== TG 52:1 ==

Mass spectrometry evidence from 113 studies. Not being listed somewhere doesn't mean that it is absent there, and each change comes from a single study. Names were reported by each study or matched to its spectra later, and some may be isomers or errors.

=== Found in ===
- blood plasma (Homo sapiens) | 18 studies
- blood plasma (Mus musculus) | 8 studies
- liver (Mus musculus) | 7 studies
- blood serum (Homo sapiens) | 6 studies
- feces (Homo sapiens) | 4 studies
- subcutaneous adipose tissue (Homo sapiens) | 3 studies
- sciatic nerve (Mus musculus) | 3 studies
- blood plasma (Rattus norvegicus) | 3 studies
- breast cancer cell lines (Homo sapiens) | 2 studies
- kidney cancer cell lines (Homo sapiens) | 2 studies
- liver cancer cell lines (Homo sapiens) | 2 studies
- prostate cancer cell lines (Homo sapiens) | 2 studies
- stomach cancer cell lines (Homo sapiens) | 2 studies
- thyroid cancer cells (Homo sapiens) | 2 studies
- urinary tract cancer cells (Homo sapiens) | 2 studies
- visceral adipose tissue (Homo sapiens) | 2 studies
- urine (Homo sapiens) | 2 studies
- Huh-7 Lok cells (Homo sapiens) | 2 studies
- liver (Homo sapiens) | 2 studies
- heart (Mus musculus) | 2 studies
- cecal contents (Mus musculus) | 2 studies
- peritoneal macrophages (Mus musculus) | 2 studies
- bone marrow-derived macrophages (Mus musculus) | 2 studies
- retina (Mus musculus) | 2 studies
- skeletal muscle (Mus musculus) | 2 studies
- cerebral cortex (Mus musculus) | 2 studies
- lung airways (Mus musculus) | 2 studies
- blood serum (Mus musculus) | 2 studies
- liver (Rattus norvegicus) | 2 studies
- feces (microbial community with Homo sapiens) | 2 studies
- eggs (Aedes albopictus) | 1 study
- bulb (Allium sativum) | 1 study
- blood plasma (Bos taurus) | 1 study
- uterine flush (Bos taurus) | 1 study
- follicular fluid (Bos taurus) | 1 study
- ileum (Canis lupus familiaris) | 1 study
- blood plasma (Canis lupus familiaris) | 1 study
- skeletal muscle (Danio rerio) | 1 study
- head (Drosophila melanogaster) | 1 study
- fruit (Fragaria x ananassa) | 1 study
- autonomic ganglia cancer cell lines (Homo sapiens) | 1 study
- biliary tract cancer cell lines (Homo sapiens) | 1 study
- bone cancer cell lines (Homo sapiens) | 1 study
- central nervous system cancer cell lines (Homo sapiens) | 1 study
- endometrium cancer cell lines (Homo sapiens) | 1 study
- haematopoietic and lymphoid cancer cell lines (Homo sapiens) | 1 study
- large intestine cancer cell lines (Homo sapiens) | 1 study
- lung cancer cell lines (Homo sapiens) | 1 study
- esophagus cancer cell lines (Homo sapiens) | 1 study
- ovary cancer cell lines (Homo sapiens) | 1 study
- pancreas cancer cell lines (Homo sapiens) | 1 study
- pleura cancer cell lines (Homo sapiens) | 1 study
- salivary gland cancer cell lines (Homo sapiens) | 1 study
- skin cancer cell lines (Homo sapiens) | 1 study
- soft tissue cancer cell lines (Homo sapiens) | 1 study
- upper aerodigestive tract cancer cell lines (Homo sapiens) | 1 study
- MDA-MB-468 cells (Homo sapiens) | 1 study
- adipocytes (Homo sapiens) | 1 study
- bronchoalveolar lavage fluid (Homo sapiens) | 1 study
- Huh7 cells (Homo sapiens) | 1 study
- GSC 8-11 cells (Homo sapiens) | 1 study
- pancreatic cyst fluid (Homo sapiens) | 1 study
- skeletal muscle (Homo sapiens) | 1 study
- muscle (Homo sapiens) | 1 study
- cerebrospinal fluid (Homo sapiens) | 1 study
- AML cell lines (Homo sapiens) | 1 study
- B-cell ALL cell lines (Homo sapiens) | 1 study
- B-cell lymphoma cell lines (Homo sapiens) | 1 study
- CML cell lines (Homo sapiens) | 1 study
- Ewing sarcoma cell lines (Homo sapiens) | 1 study
- T-cell ALL cell lines (Homo sapiens) | 1 study
- T-cell lymphoma cell lines (Homo sapiens) | 1 study
- bile duct cancer cell lines (Homo sapiens) | 1 study
- chondrosarcoma cell lines (Homo sapiens) | 1 study
- colorectal cancer cell lines (Homo sapiens) | 1 study
- endometrial cancer cell lines (Homo sapiens) | 1 study
- esophageal cancer cell lines (Homo sapiens) | 1 study
- giant cell tumor cells (Homo sapiens) | 1 study
- glioma cells (Homo sapiens) | 1 study
- other leukemia cell lines (Homo sapiens) | 1 study
- NSCLC cell lines (Homo sapiens) | 1 study
- small cell lung cancer cells (Homo sapiens) | 1 study
- Burkitt lymphoma cell lines (Homo sapiens) | 1 study
- diffuse large B-cell lymphoma cell lines (Homo sapiens) | 1 study
- Hodgkin lymphoma cell lines (Homo sapiens) | 1 study
- medulloblastoma cell lines (Homo sapiens) | 1 study
- melanoma cell lines (Homo sapiens) | 1 study
- mesothelioma cell lines (Homo sapiens) | 1 study
- multiple myeloma cells (Homo sapiens) | 1 study
- neuroblastoma cell lines (Homo sapiens) | 1 study
- osteosarcoma cell lines (Homo sapiens) | 1 study
- ovarian cancer cell lines (Homo sapiens) | 1 study
- pancreatic cancer cell lines (Homo sapiens) | 1 study
- soft tissue sarcoma cells (Homo sapiens) | 1 study
- upper aerodigestive cancer cells (Homo sapiens) | 1 study
- K562 cells (Homo sapiens) | 1 study
- BT-549 cells (Homo sapiens) | 1 study
- prostate (Homo sapiens) | 1 study
- 22Rv1 cells (Homo sapiens) | 1 study
- BE(2) cells (Homo sapiens) | 1 study
- CHLA-122 cells (Homo sapiens) | 1 study
- CHLA-15 cells (Homo sapiens) | 1 study
- HCT116 cells (Homo sapiens) | 1 study
- brain organoids (Homo sapiens) | 1 study
- intestinal lumen (Homo sapiens) | 1 study
- stool (Homo sapiens) | 1 study
- HEK293T cells (Homo sapiens) | 1 study
- thyroid (Homo sapiens) | 1 study
- hippocampus (Homo sapiens) | 1 study
- frontal cortex (Homo sapiens) | 1 study
- Hep3B cells (Homo sapiens) | 1 study
- A549 cells (Homo sapiens) | 1 study
- leaf (Lactuca sativa) | 1 study
- juvenile whole animal (Metacarcinus magister) | 1 study
- proximal small intestine (Mus musculus) | 1 study
- distal small intestine (Mus musculus) | 1 study
- dorsal root ganglion (Mus musculus) | 1 study
- macrophages (Mus musculus) | 1 study
- epididymal adipose tissue (Mus musculus) | 1 study
- cecum (Mus musculus) | 1 study
- cecum (Mus musculus with Bacteroides thetaiotaomicron) | 1 study
- kidney (Mus musculus) | 1 study
- blood serum (Mus musculus with Toxoplasma gondii) | 1 study
- inguinal adipose tissue (Mus musculus) | 1 study
- perigonadal adipose tissue (Mus musculus) | 1 study
- heart ventricle (Mus musculus) | 1 study
- MC38 tumor (Mus musculus) | 1 study
- visceral adipose tissue (Mus musculus) | 1 study
- feces (Mus musculus) | 1 study
- CD4+ T cells (Mus musculus) | 1 study
- portal vein plasma (Mus musculus) | 1 study
- supraspinatus muscle (Rattus norvegicus) | 1 study
- distal colon (Rattus norvegicus) | 1 study
- colon (Rattus norvegicus) | 1 study
- intestinal neoplasm (Rattus norvegicus) | 1 study
- blood serum (Rattus norvegicus) | 1 study
- gastrocnemius muscle (Rattus norvegicus) | 1 study
- heart (Rattus norvegicus) | 1 study
- kidney (Rattus norvegicus) | 1 study
- lung (Rattus norvegicus) | 1 study
- fruit (Solanum lycopersicum) | 1 study

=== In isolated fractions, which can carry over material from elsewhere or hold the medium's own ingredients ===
- corpus luteum, lipid droplets (Bos taurus) | 1 study
- culture medium (Homo sapiens) | 1 study
- blood plasma, HDL (Homo sapiens) | 1 study
- skeletal muscle, mitochondria (Homo sapiens) | 1 study
- frontal cortex, extracellular vesicles (Homo sapiens) | 1 study
- kidney cortex, mitochondria (Rattus norvegicus) | 1 study
- cultured cells, culture medium (Veillonella parvula) | 1 study

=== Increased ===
- plasma of 36-week-old non-obese diabetic (NOD) mice; diabetic (type 1 diabetes) vs non-diabetic: 3.3x (n=30)
- blood plasma of adult humans; metabolic syndrome (visit 1) vs control: 1.5x (n=10)
- blood plasma of mice; db/db diabetic vs db/m control: 1.6x (n=5)
- plasma of C57BL/6J mice from Jackson Laboratory; high-fat diet with placebo vs chow diet: 1.8x (n=3)
- plasma of 129S1/SvImJ mice from Jackson Laboratory; high-fat diet with placebo vs chow diet: 2.8x (n=4)
- plasma of 129S6/SvEvTac mice from Taconic Farms; high-fat diet with placebo vs chow diet: 2.4x (n=4)
- blood plasma of healthy adults; 2 h vs 0 h after a control fat meal: 1.9x (n=20)
- blood plasma of rats fed a low-fat control diet; after meal vs before meal, control low-fat diet: 2.1x (n=10)
- blood plasma of rats fed a high-fat diet; after meal vs before meal, high-fat diet: 1.9x (n=10)
- blood plasma of rats fed a high-fat diet vs blood plasma of rats fed a low-fat control diet; high-fat diet vs low-fat control diet, before meal: 4.3x (n=10)
- blood plasma of rats fed a high-fat diet vs blood plasma of rats fed a low-fat control diet; high-fat diet vs low-fat control diet, after meal: 3.5x (n=10)
- blood plasma of adult male FVB/NJ mice; streptozotocin-induced diabetes (16 weeks) vs non-diabetic vehicle: 5.4x (n=6)
- serum of 250-day-old female mice; high fat diet vs control diet, in Chchd10 S55L mutant mice: 3.7x (n=6)
- human iPSC-derived brain organoids; PTEN and TP53 knockout vs wild type, both 1 month old: 2.8x (n=5)
- human iPSC-derived brain organoids; PTEN, TP53, CDKN2A and CDKN2B knockout vs wild type, both 1 month old: 2.5x (n=5)
- human iPSC-derived brain organoids; PTEN and TP53 knockout vs wild type, both 4 months old: 3.7x (n=5)
- human iPSC-derived brain organoids; PTEN, TP53, CDKN2A and CDKN2B knockout vs wild type, both 4 months old: 3.2x (n=5)
- dorsal root ganglia of male C57BL/6 mice; high-fat diet vs control diet, at 16 weeks: 2.8x (n=10)
- dorsal root ganglia of male C57BL/6 mice; high-fat diet vs control diet, at 24 weeks: 2.4x (n=10)
- human HCT 116 colon carcinoma cells; outer layer of 3D spheroid vs 2D monolayer: 3.7x (n=4)
- left ventricle heart tissue of mice; infarct region 3 h after ischemia/reperfusion vs sham control: 11x (n=6)
- left ventricle heart tissue of mice; infarct region 24 h after ischemia/reperfusion vs sham control: 2.4x (n=6)
- left ventricle heart tissue of mice; border region 3 h after ischemia/reperfusion vs sham control: 7.1x (n=6)
- prostate tissue from prostate cancer patients; prostate cancer vs adjacent benign tissue: 1.7x (n=48)
- sciatic nerve of mice; db/db diabetic vs db/m control: 1.8x (n=5)
- sciatic nerve of mice; db/db diabetic vs db/m control: 1.9x (n=10)
- left supraspinatus muscle of rats; 10 days after rotator cuff tear vs before tear: 2.9x (n=5)
- left supraspinatus muscle of rats; 60 days after rotator cuff tear vs before tear: 4.5x (n=5)
- visceral adipose tissue of C57BL/6 mice bearing MC38 tumors; high fat diet vs control diet: 3.4x (n=5)

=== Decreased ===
- plasma of obese postmenopausal breast cancer survivors on the Ornish diet weight-loss program; 6 months vs baseline on the Ornish diet: 1.7x (n=10)
- blood plasma of male C57BL/6 mice; high-fat diet vs control diet, at 16 weeks: 2.2x (n=10)
- blood plasma of healthy adult volunteers; vegan diet vs omnivore diet, day 5: 2.1x (n=9)
- blood plasma of Ldlr-/- mice fed a high-fat diet enriched in trans unsaturated fatty acids; myriocin vs no myriocin, both on trans-unsaturated high-fat diet: 1.5x (n=10)
- blood plasma of 26-week-old male mice; alkylglycerol diet vs standard chow, in dilated cardiomyopathy: 1.9x (n=8)
- serum of adult mice; fasted vs fed in TgL mice after tamoxifen: 5.7x (n=4)
- human BT-549 breast cancer cells; eleostearic acid (25 µM, 8 h) vs vehicle, both with non-targeting siRNA: 1.7x (n=3)
- dorsal root ganglia of male C57BL/6 mice; diet reversal to 10% fat vs continued high-fat diet, at 24 weeks: 2.4x (n=10)
- dorsal root ganglia of male C57BL/6 mice; diet reversal to 10% fat vs continued high-fat diet, both with streptozotocin, at 24 weeks: 1.8x (n=10)
- stool of healthy adult volunteers; exclusive enteral nutrition diet vs omnivore diet: 2.8x (n=10)
- feces of adult C57BL/6 mice; specific-pathogen-free microbiota vs germ-free: 2.8x (n=6)
- ventricles of 26-week-old female mice; alkylglycerol diet vs standard chow, in dilated cardiomyopathy: 2.2x (n=7)
- ventricles of 26-week-old female mice; alkylglycerol diet vs standard chow, in non-transgenic mice: 2.5x (n=11)
- ventricles of 26-week-old male mice; alkylglycerol diet vs standard chow, in dilated cardiomyopathy: 2x (n=8)
- liver of male C57BL/6J mice; aged (112 weeks) vs young (8 weeks): 2.4x (n=5)
- femoral muscle of male C57BL/6J mice; aged (112 weeks) vs young (8 weeks): 2.3x (n=5)